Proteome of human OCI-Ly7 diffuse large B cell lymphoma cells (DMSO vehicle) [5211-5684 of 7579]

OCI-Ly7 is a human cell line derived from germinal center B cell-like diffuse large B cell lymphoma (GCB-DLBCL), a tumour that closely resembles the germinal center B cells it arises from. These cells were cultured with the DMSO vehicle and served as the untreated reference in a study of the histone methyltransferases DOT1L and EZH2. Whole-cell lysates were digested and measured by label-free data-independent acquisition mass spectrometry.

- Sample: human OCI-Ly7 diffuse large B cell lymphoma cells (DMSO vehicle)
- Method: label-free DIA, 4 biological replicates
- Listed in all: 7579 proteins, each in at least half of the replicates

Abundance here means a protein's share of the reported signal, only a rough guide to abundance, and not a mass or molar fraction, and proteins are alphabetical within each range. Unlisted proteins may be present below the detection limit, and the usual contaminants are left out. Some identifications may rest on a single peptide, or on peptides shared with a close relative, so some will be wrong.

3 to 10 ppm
Symbol	Protein
ACADS	Short-chain specific acyl-CoA dehydrogenase, mitochondrial
ACSL5	Long-chain-fatty-acid--CoA ligase 5
ACTMAP	Actin maturation protease
ACTN1	Alpha-actinin-1
ACTR6	Actin-related protein 6
ADAT3	Probable inactive tRNA-specific adenosine deaminase-like protein 3
ADCK1	AarF domain-containing protein kinase 1
ADNP2	Activity-dependent neuroprotector homeobox protein 2
AFF4	AF4/FMR2 family member 4
AHCYL2	Adenosylhomocysteinase 3
AKT1	RAC-alpha serine/threonine-protein kinase
ALG10/ALG10B	Dol-P-Glc:Glc(2)Man(9)GlcNAc(2)-PP-Dol alpha-1,2-glucosyltransferase
ALG11	GDP-Man:Man(3)GlcNAc(2)-PP-Dol alpha-1,2-mannosyltransferase
AMOT	Angiomotin
ANKRD12	Ankyrin repeat domain-containing protein 12
ANKRD27	Ankyrin repeat domain-containing protein 27
ANKRD39	Ankyrin repeat domain-containing protein 39
ANO6	Anoctamin-6
AP1S3	AP-1 complex subunit sigma-3
AP4S1	AP-4 complex subunit sigma-1
AP5Z1	AP-5 complex subunit zeta-1
APEX2	DNA-(apurinic or apyrimidinic site) endonuclease 2
APOBEC3C	DNA dC->dU-editing enzyme APOBEC-3C
APOBEC3F	DNA dC->dU-editing enzyme APOBEC-3F
ARFIP2	Arfaptin-2
ARHGAP11A	Rho GTPase-activating protein 11A
ARID5B	AT-rich interactive domain-containing protein 5B
ARL2BP	ADP-ribosylation factor-like protein 2-binding protein
ARL5B	ADP-ribosylation factor-like protein 5B
ARL6IP6	ADP-ribosylation factor-like protein 6-interacting protein 6
ARMH3	Armadillo-like helical domain-containing protein 3
ARSB	Arylsulfatase B
ASB6	Ankyrin repeat and SOCS box protein 6
ATG2B	Autophagy-related protein 2 homolog B
ATP8A1	Phospholipid-transporting ATPase IA
AURKAIP1	Small ribosomal subunit protein mS38
B3GALT6	Beta-1,3-galactosyltransferase 6
BANP	Protein BANP
BAP1	Ubiquitin carboxyl-terminal hydrolase BAP1
BCAP29	B-cell receptor-associated protein 29
BCKDK	Branched-chain alpha-ketoacid dehydrogenase kinase
BCL9L	B-cell CLL/lymphoma 9-like protein
BEND3	BEN domain-containing protein 3
BICD1	Protein bicaudal D homolog 1
BIRC5	Baculoviral IAP repeat-containing protein 5
BLOC1S2	Biogenesis of lysosome-related organelles complex 1 subunit 2
BMI1/PCGF2	Polycomb complex protein BMI-1
BRD9	Bromodomain-containing protein 9
BSDC1	BSD domain-containing protein 1
C15orf39	Uncharacterized protein C15orf39
C15orf40	UPF0235 protein C15orf40
C18orf21	UPF0711 protein C18orf21
CAMK1D	Calcium/calmodulin-dependent protein kinase type 1D
CAMKK2	Calcium/calmodulin-dependent protein kinase kinase 2
CARD8	Caspase recruitment domain-containing protein 8
CASP4	Caspase-4
CASTOR2	Cytosolic arginine sensor for mTORC1 subunit 2
CBX2	Chromobox protein homolog 2
CCDC106	Coiled-coil domain-containing protein 106
CCDC14	Coiled-coil domain-containing protein 14
CCDC97	Coiled-coil domain-containing protein 97
CCP110	Centriolar coiled-coil protein of 110 kDa
CDC25C	M-phase inducer phosphatase 3
CDC37L1	Hsp90 co-chaperone Cdc37-like 1
CDIN1	CDAN1-interacting nuclease 1
CDK19/CDK8	Cyclin-dependent kinase 19
CDKN1B	Cyclin-dependent kinase inhibitor 1B
CEACAM1	Cell adhesion molecule CEACAM1
CENPO	Centromere protein O
CENPQ	Centromere protein Q
CENPT	Centromere protein T
CEP128	Centrosomal protein of 128 kDa
CEP63	Centrosomal protein of 63 kDa
CERS5	Ceramide synthase 5
CETN3	Centrin-3
CFAP418	Cilia- and flagella-associated protein 418
CHCHD7	Coiled-coil-helix-coiled-coil-helix domain-containing protein 7
CHIC2	Cysteine-rich hydrophobic domain-containing protein 2
CHKA	Choline kinase alpha
CIAO3	Cytosolic iron-sulfur assembly component 3
CIB1	Calcium and integrin-binding protein 1
CIC	Protein capicua homolog
CLK1	Dual specificity protein kinase CLK1
CMTM6	CKLF-like MARVEL transmembrane domain-containing protein 6
CNR2	Cannabinoid receptor 2
CNTROB	Centrobin
COMMD5	COMM domain-containing protein 5
COMTD1	Catechol O-methyltransferase domain-containing protein 1
COQ8A	Atypical kinase COQ8A, mitochondrial
CRADD	Death domain-containing protein CRADD
CTH	Cystathionine gamma-lyase
CTNND1	Catenin delta-1
CYB5R4	Cytochrome b5 reductase 4
CYRIA	CYFIP-related Rac1 interactor A
DDX3X	ATP-dependent RNA helicase DDX3X
DEPDC5	GATOR1 complex protein DEPDC5
DHRS13	Dehydrogenase/reductase SDR family member 13
DHRSX	Polyprenol dehydrogenase
DHX34	Probable ATP-dependent RNA helicase DHX34
DHX40	Probable ATP-dependent RNA helicase DHX40
DIPK1A	Divergent protein kinase domain 1A
DMXL1	DmX-like protein 1
DNAAF2	Protein kintoun
DNAJC1	DnaJ homolog subfamily C member 1
DOCK7	Dedicator of cytokinesis protein 7
DOCK9	Dedicator of cytokinesis protein 9
DPH6	Diphthine--ammonia ligase
DPH7	Diphthine methyltransferase
DSP	Desmoplakin
DUSP22	Dual specificity protein phosphatase 22
EDEM2	ER degradation-enhancing alpha-mannosidase-like protein 2
EFR3A	Protein EFR3 homolog A
ELOVL5	Very long chain fatty acid elongase 5
EMC4	ER membrane protein complex subunit 4
EMC6	ER membrane protein complex subunit 6
EML3	Echinoderm microtubule-associated protein-like 3
ERF	ETS domain-containing transcription factor ERF
ERICH1	Glutamate-rich protein 1
ESCO1	N-acetyltransferase ESCO1
EXO1	Exonuclease 1
FAH	Fumarylacetoacetase
FAM118A	Protein FAM118A
FAM133B/FAM133A	Protein FAM133B
FAM91A1	Protein FAM91A1
FASTKD3	FAST kinase domain-containing protein 3, mitochondrial
FBRS	Probable fibrosin-1
FBXO28	F-box only protein 28
FBXO33	F-box only protein 33
FBXO46	F-box only protein 46
FCGR2B/FCGR2C	Low affinity immunoglobulin gamma Fc region receptor II-b
FCSK	L-fucose kinase
FEM1B	Protein fem-1 homolog B
FRMD8	FERM domain-containing protein 8
FTSJ1	tRNA (cytidine(32)/guanosine(34)-2'-O)-methyltransferase
GAB1	GRB2-associated-binding protein 1
GAK	Cyclin-G-associated kinase
GALM	Galactose mutarotase
GALT	Galactose-1-phosphate uridylyltransferase
GAN	Gigaxonin
GCAT	2-amino-3-ketobutyrate coenzyme A ligase, mitochondrial
GMEB1	Glucocorticoid modulatory element-binding protein 1
GMEB2	Glucocorticoid modulatory element-binding protein 2
GNPTAB	N-acetylglucosamine-1-phosphotransferase subunits alpha/beta
GOLGA1	Golgin subfamily A member 1
GOLGA4	Golgin subfamily A member 4
GOLM2	Protein GOLM2
GPATCH2	G patch domain-containing protein 2
GPATCH3	G patch domain-containing protein 3
GPBP1	Vasculin
GPR89A/GPR89B	Golgi pH regulator A
GSN	Gelsolin
GSTCD	Glutathione S-transferase C-terminal domain-containing protein
GTF2A1	Transcription initiation factor IIA subunit 1
GZF1	GDNF-inducible zinc finger protein 1
HACL1	2-hydroxyacyl-CoA lyase 1
HAGH	Hydroxyacylglutathione hydrolase, mitochondrial
HASPIN	Serine/threonine-protein kinase haspin
HAUS8	HAUS augmin-like complex subunit 8
HERC1	Probable E3 ubiquitin-protein ligase HERC1
HEXD	Hexosaminidase D
HLCS	Biotin--protein ligase
HPDL	4-hydroxyphenylpyruvate dioxygenase-like protein
HPS4	BLOC-3 complex member HPS4
HPS6	BLOC-2 complex member HPS6
HRAS	GTPase HRas
HSD17B8	(3R)-3-hydroxyacyl-CoA dehydrogenase
HSP90AA5P	Putative heat shock protein HSP 90-alpha A5
HTD2	Hydroxyacyl-thioester dehydratase type 2, mitochondrial
IBA57	Iron-sulfur cluster assembly factor IBA57, mitochondrial
ICMT	Protein-S-isoprenylcysteine O-methyltransferase
IKZF2	Zinc finger protein Helios
IL10RB	Interleukin-10 receptor subunit beta
INTS15	Integrator complex subunit 15
INTS6L	Integrator complex subunit 6-like
IPO13	Importin-13
IPPK	Inositol-pentakisphosphate 2-kinase
IRS1	Insulin receptor substrate 1
ITGA4	Integrin alpha-4
ITPK1	Inositol-tetrakisphosphate 1-kinase
ITPRIP	Inositol 1,4,5-trisphosphate receptor-interacting protein
JADE2	E3 ubiquitin-protein ligase Jade-2
JUP	Junction plakoglobin
KAT2A	Histone acetyltransferase KAT2A
KAT6A	Histone acetyltransferase KAT6A
KBTBD11	Kelch repeat and BTB domain-containing protein 11
KBTBD4	Kelch repeat and BTB domain-containing protein 4
KDM3A	Lysine-specific demethylase 3A
KDM4A	Lysine-specific demethylase 4A
KDM8	Bifunctional peptidase and arginyl-hydroxylase JMJD5
KDSR	3-ketodihydrosphingosine reductase
KHDRBS2	KH domain-containing, RNA-binding, signal transduction-associated protein 2
KLF13	Krueppel-like factor 13
KLHL11	Kelch-like protein 11
KMT2A	Histone-lysine N-methyltransferase 2A
KRTCAP2	Dolichyl-diphosphooligosaccharide--protein glycosyltransferase subunit KCP2
KYAT1	Kynurenine--oxoglutarate transaminase 1
LCLAT1	Lysocardiolipin acyltransferase 1
LIMK1	LIM domain kinase 1
LLGL1	Lethal(2) giant larvae protein homolog 1
LNPK	Endoplasmic reticulum junction formation protein lunapark
LPIN1	Phosphatidate phosphatase LPIN1
LRCH4	Leucine-rich repeat and calponin homology domain-containing protein 4
LRRC14	Leucine-rich repeat-containing protein 14
LRRC41	Leucine-rich repeat-containing protein 41
LTBP1	Latent-transforming growth factor beta-binding protein 1
LZTS1	Leucine zipper putative tumor suppressor 1
MAF1	Repressor of RNA polymerase III transcription MAF1 homolog
MAGED1	Melanoma-associated antigen D1
MAN1A2	Mannosyl-oligosaccharide 1,2-alpha-mannosidase IB
MANBAL	Protein MANBAL
MANEA	Glycoprotein endo-alpha-1,2-mannosidase
MAP3K2	Mitogen-activated protein kinase kinase kinase 2
MAP4K5	Mitogen-activated protein kinase kinase kinase kinase 5
MAPKBP1	Mitogen-activated protein kinase-binding protein 1
MBNL3	Muscleblind-like protein 3
MBOAT7	Membrane-bound acylglycerophosphatidylinositol O-acyltransferase MBOAT7
MCPH1	Microcephalin
MCRIP2	MAPK regulated corepressor interacting protein 2
MCU	Calcium uniporter protein, mitochondrial
MED11	Mediator of RNA polymerase II transcription subunit 11
MED13	Mediator of RNA polymerase II transcription subunit 13
MED19	Mediator of RNA polymerase II transcription subunit 19
MED30	Mediator of RNA polymerase II transcription subunit 30
METTL26	Methyltransferase-like 26
MEX3C/MEX3D/MEX3B/…	RNA-binding E3 ubiquitin-protein ligase MEX3C
MGAT1	Alpha-1,3-mannosyl-glycoprotein 2-beta-N-acetylglucosaminyltransferase
MICALL1	MICAL-like protein 1
MIER1	Mesoderm induction early response protein 1
MILR1	Allergin-1
MIOS	GATOR2 complex protein MIOS
MKLN1	Muskelin
MMAA	Methylmalonic aciduria type A protein, mitochondrial
MMACHC	Cyanocobalamin reductase / alkylcobalamin dealkylase
MMADHC	Cobalamin trafficking protein CblD
MMS22L	Protein MMS22-like
MND1	Meiotic nuclear division protein 1 homolog
MOCS2	Molybdopterin synthase catalytic subunit
MOSPD2	Motile sperm domain-containing protein 2
MPLKIP	M-phase-specific PLK1-interacting protein
MPP7	MAGUK p55 subfamily member 7
MRNIP	MRN complex-interacting protein
MT-CO1	Cytochrome c oxidase subunit 1
MT-ND2	NADH-ubiquinone oxidoreductase chain 2
MTHFSD	Methenyltetrahydrofolate synthase domain-containing protein
MTMR14	Phosphatidylinositol-3,5-bisphosphate 3-phosphatase MTMR14
MUTYH	Adenine DNA glycosylase
NAA16	N-alpha-acetyltransferase 16, NatA auxiliary subunit
NAA38	N-alpha-acetyltransferase 38, NatC auxiliary subunit
NABP2	SOSS complex subunit B1
NAPSA	Napsin-A
NBEAL2	Neurobeachin-like protein 2
NCBP2AS2	Protein NCBP2AS2
NCK2	Cytoplasmic protein NCK2
NECAP1	Adaptin ear-binding coat-associated protein 1
NEDD4	E3 ubiquitin-protein ligase NEDD4
NF2	Merlin
NHLRC3	NHL repeat-containing protein 3
NPRL2	GATOR1 complex protein NPRL2
NSD2	Histone-lysine N-methyltransferase NSD2
NTAN1	Protein N-terminal asparagine amidohydrolase
NTAQ1	Protein N-terminal glutamine amidohydrolase
NTHL1	Endonuclease III-like protein 1
NUBPL	Iron-sulfur cluster transfer protein NUBPL
OMA1	Metalloendopeptidase OMA1, mitochondrial
OSGEPL1	tRNA N6-adenosine threonylcarbamoyltransferase, mitochondrial
OSTM1	Osteopetrosis-associated transmembrane protein 1
PAK1	Serine/threonine-protein kinase PAK 1
PARP4	Protein mono-ADP-ribosyltransferase PARP4
PBX2	Pre-B-cell leukemia transcription factor 2
PCED1B	PC-esterase domain-containing protein 1B
PCYOX1	Prenylcysteine oxidase 1
PDCD2	Programmed cell death protein 2
PDPK1	3-phosphoinositide-dependent protein kinase 1
PEX13	Peroxisomal membrane protein PEX13
PHACTR4	Phosphatase and actin regulator 4
PHC1	Polyhomeotic-like protein 1
PHC2	Polyhomeotic-like protein 2
PHF19	PHD finger protein 19
PHF2	Lysine-specific demethylase PHF2
PHF20L1	PHD finger protein 20-like protein 1
PHKB	Phosphorylase b kinase regulatory subunit beta
PIAS1/PIAS2	E3 SUMO-protein ligase PIAS1
PIBF1	Progesterone-induced-blocking factor 1
PIGU	GPI-anchor transamidase component PIGU
PIK3CG	Phosphatidylinositol 4,5-bisphosphate 3-kinase catalytic subunit gamma isoform
PLA2G15	Lysosomal phospholipase A and acyltransferase
PLEKHO1	Pleckstrin homology domain-containing family O member 1
PLGRKT	Plasminogen receptor (KT)
PLS1	Plastin-1
PNISR	Arginine/serine-rich protein PNISR
PNPLA2	Patatin-like phospholipase domain-containing protein 2
POF1B	Protein POF1B
POLM	DNA-directed DNA/RNA polymerase mu
POLR1H	DNA-directed RNA polymerase I subunit RPA12
POM121C	Nuclear envelope pore membrane protein POM 121C
PPCDC	Phosphopantothenoylcysteine decarboxylase
PPFIA1	Liprin-alpha-1
PPFIBP1	Liprin-beta-1
PPOX	Protoporphyrinogen oxidase
PPP1R12C	Protein phosphatase 1 regulatory subunit 12C
PPP1R16B	Protein phosphatase 1 regulatory inhibitor subunit 16B
PPP1R21	Protein phosphatase 1 regulatory subunit 21
PPP2R2D	Serine/threonine-protein phosphatase 2A 55 kDa regulatory subunit B delta isoform
PPP2R3B/PPP2R3A	Serine/threonine-protein phosphatase 2A regulatory subunit B'' subunit beta
PRDM2	PR domain zinc finger protein 2
PREX1	Phosphatidylinositol 3,4,5-trisphosphate-dependent Rac exchanger 1 protein
PRKAB1	5'-AMP-activated protein kinase subunit beta-1
PRMT9	Protein arginine N-methyltransferase 9
PROSER1	Proline and serine-rich protein 1
PRR3	Proline-rich protein 3
PSMG4	Proteasome assembly chaperone 4
PSRC1	Proline/serine-rich coiled-coil protein 1
PTAR1	Protein prenyltransferase alpha subunit repeat-containing protein 1
PTPRA	Receptor-type tyrosine-protein phosphatase alpha
PUS10	tRNA pseudouridine synthase Pus10
PUS3	tRNA pseudouridine(38/39) synthase
PXN	Paxillin
R3HCC1L	Coiled-coil domain-containing protein R3HCC1L
R3HDM1	R3H domain-containing protein 1
R3HDM4	R3H domain-containing protein 4
RAB11A	Ras-related protein Rab-11A
RAB11FIP1	Rab11 family-interacting protein 1
RAB29	Ras-related protein Rab-7L1
RABGAP1L	Rab GTPase-activating protein 1-like
RAD54B	DNA repair and recombination protein RAD54B
RADX	RPA-related protein RADX
RALGAPB	Ral GTPase-activating protein subunit beta
RAPGEF6	Rap guanine nucleotide exchange factor 6
RASA1	Ras GTPase-activating protein 1
RASSF1	Ras association domain-containing protein 1
RB1CC1	RB1-inducible coiled-coil protein 1
RBM23	Probable RNA-binding protein 23
REEP6	Receptor expression-enhancing protein 6
RGN	Regucalcin
RGS19	Regulator of G-protein signaling 19
RHBDD1	Rhomboid-related protein 4
RHBDF2	Inactive rhomboid protein 2
RHOH	Rho-related GTP-binding protein RhoH
RINL	Ras and Rab interactor-like protein
RIPK3	Receptor-interacting serine/threonine-protein kinase 3
RMDN3	Regulator of microtubule dynamics protein 3
RNF185	E3 ubiquitin-protein ligase RNF185
RNF220	E3 ubiquitin-protein ligase RNF220
RNF41	E3 ubiquitin-protein ligase NRDP1
RNPC3	RNA-binding region-containing protein 3
RP9	Retinitis pigmentosa 9 protein
RPAIN	RPA-interacting protein
RPUSD4	Pseudouridylate synthase RPUSD4, mitochondrial
RUNX3/RUNX2	Runt-related transcription factor 3
RUSF1	RUS family member 1
S100PBP	S100P-binding protein
SAMD9	Sterile alpha motif domain-containing protein 9
SASS6	Spindle assembly abnormal protein 6 homolog
SCRN2	Secernin-2
SECISBP2	Selenocysteine insertion sequence-binding protein 2
SELENOO	Protein adenylyltransferase SelO, mitochondrial
SEMA4D	Semaphorin-4D
SENP5	Sentrin-specific protease 5
SEPHS2	Selenide, water dikinase 2
SETD1A	Histone-lysine N-methyltransferase SETD1A
SHARPIN	Sharpin
SIDT2	SID1 transmembrane family member 2
SIK3	Serine/threonine-protein kinase SIK3
SIMC1	SUMO-interacting motif-containing protein 1
SIRT2	NAD-dependent protein deacetylase sirtuin-2
SLBP	Histone RNA hairpin-binding protein
SLC17A5	Sialin
SLC30A5	Proton-coupled zinc antiporter SLC30A5
SLC35B2	Adenosine 3'-phospho 5'-phosphosulfate transporter 1
SLC35E1	Solute carrier family 35 member E1
SLC38A9	Neutral amino acid transporter 9
SLC39A3	Zinc transporter ZIP3
SLC39A9	Zinc transporter ZIP9
SLC43A1	Large neutral amino acids transporter small subunit 3
SLC43A2	Large neutral amino acids transporter small subunit 4
SLF2	SMC5-SMC6 complex localization factor protein 2
SLX4	Structure-specific endonuclease subunit SLX4
SMAD5	Mothers against decapentaplegic homolog 5
SMIM26	Small integral membrane protein 26
SMYD3	Histone-lysine N-methyltransferase SMYD3
SMYD4	Protein-lysine N-methyltransferase SMYD4
SNCB	Beta-synuclein
SNX11	Sorting nexin-11
SNX4	Sorting nexin-4
SP1	Transcription factor Sp1
SPO11	Meiotic recombination protein SPO11
SPPL2B	Signal peptide peptidase-like 2B
SPTBN2	Spectrin beta chain, non-erythrocytic 2
SREBF2	Sterol regulatory element-binding protein 2
SRPK2	SRSF protein kinase 2
STARD3NL	STARD3 N-terminal-like protein
STIL	SCL-interrupting locus protein
STX10	Syntaxin-10
SUPT7L	STAGA complex 65 subunit gamma
TAF1/TAF1L	Transcription initiation factor TFIID subunit 1
TAF6L	TAF6-like RNA polymerase II p300/CBP-associated factor-associated factor 65 kDa subunit 6L
TAPBPL	Tapasin-related protein
TAX1BP3	Tax1-binding protein 3
TBC1D22A	TBC1 domain family member 22A
TBC1D2B	TBC1 domain family member 2B
TBC1D7	TBC1 domain family member 7
TBCCD1	TBCC domain-containing protein 1
TBCK	TBC domain-containing protein kinase-like protein
TCF20	Transcription factor 20
TDRD3	Tudor domain-containing protein 3
TGFBRAP1	Transforming growth factor-beta receptor-associated protein 1
TIMM22	Mitochondrial import inner membrane translocase subunit Tim22
TIMM9	Mitochondrial import inner membrane translocase subunit Tim9
TM7SF3	Transmembrane 7 superfamily member 3
TM9SF1	Transmembrane 9 superfamily member 1
TMEM186	Transmembrane protein 186
TMEM222	Transmembrane protein 222
TMEM237	Transmembrane protein 237
TMEM87B	Transmembrane protein 87B
TMLHE	Trimethyllysine dioxygenase, mitochondrial
TMX4	Thioredoxin-related transmembrane protein 4
TNRC6A/TNRC6C	Trinucleotide repeat-containing gene 6A protein
TOMM40L	Mitochondrial import receptor subunit TOM40B
TOP3B	DNA topoisomerase 3-beta-1
TRAF1	TNF receptor-associated factor 1
TRAF4	TNF receptor-associated factor 4
TRAF7	E3 ubiquitin-protein ligase TRAF7
TRAIP	E3 ubiquitin-protein ligase TRAIP
TRIM11	E3 ubiquitin-protein ligase TRIM11
TRMT11	tRNA (guanine(10)-N(2))-methyltransferase TRMT11
TRPC4/TRPC5	Short transient receptor potential channel 4
TSEN54	tRNA-splicing endonuclease subunit Sen54
TSPAN14	Tetraspanin-14
TTPAL	Alpha-tocopherol transfer protein-like
TYW5	tRNA wybutosine-synthesizing protein 5
UBE2B	Ubiquitin-conjugating enzyme E2 B
UBE2F	NEDD8-conjugating enzyme UBE2F
UBE3C	Ubiquitin-protein ligase E3C
UBN1	Ubinuclein-1
UBR1	E3 ubiquitin-protein ligase UBR1
UBXN6	UBX domain-containing protein 6
UCK1	Uridine-cytidine kinase 1
UPF3A	Regulator of nonsense transcripts 3A
UQCR11	Cytochrome b-c1 complex subunit 10
URM1	Ubiquitin-related modifier 1
USP28	Ubiquitin carboxyl-terminal hydrolase 28
USP30	Ubiquitin carboxyl-terminal hydrolase 30
VMP1	Vacuole membrane protein 1
VPS13A	Intermembrane lipid transfer protein VPS13A
VPS13D	Intermembrane lipid transfer protein VPS13D
VPS8	Vacuolar protein sorting-associated protein 8 homolog
VRK2	Serine/threonine-protein kinase VRK2
VTI1B	Vesicle transport through interaction with t-SNAREs homolog 1B
WBP4	WW domain-binding protein 4
WDR37	WD repeat-containing protein 37
WDR59	GATOR2 complex protein WDR59
WDR7	WD repeat-containing protein 7
WDR83	WD repeat domain-containing protein 83
XIAP	E3 ubiquitin-protein ligase XIAP
XRCC3	DNA repair protein XRCC3
ZCCHC10	Zinc finger CCHC domain-containing protein 10
ZCCHC17	Zinc finger CCHC domain-containing protein 17
ZFAND6	AN1-type zinc finger protein 6
ZMIZ2/ZMIZ1	Zinc finger MIZ domain-containing protein 2
ZNF107	Zinc finger protein 107
ZNF143/ZNF76	Zinc finger protein 143
ZNF217	Zinc finger protein 217
ZNF277	Zinc finger protein 277
ZNF292	Zinc finger protein 292
ZNF579	Zinc finger protein 579
ZNF639	Zinc finger protein 639
ZNF646	Zinc finger protein 646
ZNF654	Zinc finger protein 654
ZNF687	Zinc finger protein 687
ZNF74/ZNF225	Zinc finger protein 74
ZNF740	Zinc finger protein 740
ZNF768	Zinc finger protein 768
ZNRD2	Protein ZNRD2
ZZZ3	ZZ-type zinc finger-containing protein 3